**Saccharomyces cerevisiae SEC22 Protein transport protein SEC22 [P22214]**

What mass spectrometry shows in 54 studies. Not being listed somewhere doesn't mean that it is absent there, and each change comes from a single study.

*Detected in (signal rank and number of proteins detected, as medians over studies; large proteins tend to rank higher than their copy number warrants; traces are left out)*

• cultured cells [no. 1700 of 3600 (49 studies, middle half 1400 to 2000)]
• meiotic cells [no. 1600 of 2600 (1 study)]

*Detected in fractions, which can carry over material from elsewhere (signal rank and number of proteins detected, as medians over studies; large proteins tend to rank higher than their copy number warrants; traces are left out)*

• cultured cells, ER membranes, Elo3 immunoisolation [no. 270 of 2100 (1 study)]
• cultured cells, 24,000 g pellet [no. 350 of 3400 (1 study)]
• cultured cells, ER membranes, Rtn1 immunoisolation [no. 300 of 1600 (1 study)]
• cultured cells, 12,000 g pellet [no. 480 of 3600 (1 study)]
• cultured cells, 78,000 g pellet [no. 440 of 2800 (1 study)]
• cultured cells, carbonate-washed membranes [no. 460 of 2900 (1 study)]
• cultured cells, 6,000 g pellet [no. 620 of 4000 (1 study)]
• cultured cells, 1,000 g pellet [no. 660 of 3900 (1 study)]
• cultured cells, 3,000 g pellet [no. 690 of 3900 (1 study)]
• cultured cells, vacuolar membrane [no. 600 of 2600 (1 study)]
• cultured cells, nucleus [no. 810 of 3300 (1 study)]
• cultured cells, mitochondria [no. 900 of 3500 (2 studies, 770 to 1000)]
• cultured cells, insoluble fraction [no. 810 of 2800 (1 study)]
• cultured cells, crude membranes [no. 1000 of 3500 (1 study)]

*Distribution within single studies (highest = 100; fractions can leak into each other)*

• fractions of cultured cells: ER membranes, Rtn1 immunoisolation 100, carbonate-washed membranes 40, crude membranes 17, whole 5
• fractions of cultured cells: 24,000 g pellet 100, 12,000 g pellet 81, 6,000 g pellet 80, 1,000 g pellet 78, down to cytosol 4

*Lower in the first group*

• desiccated and rehydrated soluble fraction vs total lysate — clarified lysate of Saccharomyces cerevisiae BY4742 cells from log-phase culture — 1.9× (n=3)

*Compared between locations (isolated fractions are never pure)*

• Elo3-isolated ER membranes vs whole cell lysate — Saccharomyces cerevisiae cells expressing Elo3 bait grown in SCD complete medium — 16× higher (n=3)
• Rtn1-isolated ER membranes vs whole cell lysate — Saccharomyces cerevisiae cells expressing Rtn1 bait grown in SCD complete medium — 14× higher (n=3)